ACTN4 (Actinin alpha 4) in Macaca fascicularis

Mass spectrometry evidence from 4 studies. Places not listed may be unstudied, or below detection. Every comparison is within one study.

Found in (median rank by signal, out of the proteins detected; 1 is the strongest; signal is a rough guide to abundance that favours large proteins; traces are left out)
• liver  #180 of 4300 (1 study)
• cerebral cortex  #210 of 5300 (1 study)
• spinal cord  #240 of 5200 (1 study)
• sperm  #750 of 1500 (1 study)

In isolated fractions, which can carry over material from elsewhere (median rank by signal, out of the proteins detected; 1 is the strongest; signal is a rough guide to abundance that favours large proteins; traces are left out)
• cerebral cortex, synaptosomes  #890 of 7900 (1 study)